Title: Alanine racemase, catabolic (dadX), Pseudomonas putida [Q88CB2]

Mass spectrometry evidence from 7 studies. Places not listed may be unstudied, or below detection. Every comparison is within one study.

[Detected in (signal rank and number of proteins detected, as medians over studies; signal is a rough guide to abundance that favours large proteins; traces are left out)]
* cultured cells | rank 1300 of 2300 (6 studies, 190 to 1600)

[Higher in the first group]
* 48 h vs 8 h in deepwell plates — Pseudomonas putida KT2440 engineered strain 2595 — 3.9x (n=3)
* 24 h vs 8 h in tubes — Pseudomonas putida KT2440 engineered strain 2595 — 2.1x (n=3)

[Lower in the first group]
* isoprenol vs no isoprenol — Pseudomonas putida KT2440 strain HGL0500 cultured in M9 glucose medium — 8x (n=3)
* isoprenol vs no isoprenol — Pseudomonas putida KT2440 strain HGL0638 cultured in M9 glucose medium — 2.3x (n=3)
* isoprenol vs no isoprenol — Pseudomonas putida KT2440 strain HGL0640 cultured in M9 glucose medium — 2.8x (n=3)
* CRISPRi PP_0368+PP_0528+PP_0812 vs control strain — Pseudomonas putida KT2440 CRISPRi strains engineered for isoprenol production — quantified only in control (n=3)
* CRISPRi PP_0368+PP_0751+PP_4189 vs control strain — Pseudomonas putida KT2440 CRISPRi strains engineered for isoprenol production — 3.3x (n=3)
* CRISPRi PP_0368+PP_0812+PP_0813+PP_0815 vs control strain — Pseudomonas putida KT2440 CRISPRi strains engineered for isoprenol production — 2.9x (n=3)
* CRISPRi PP_0368+PP_0812+PP_0814 vs control strain — Pseudomonas putida KT2440 CRISPRi strains engineered for isoprenol production — 2.6x (n=3); this study has 4 more such comparisons
* 50 uM PQQ vs DMSO, start-phase culture — Pseudomonas putida KT2440 cells — 1.8x (n=4)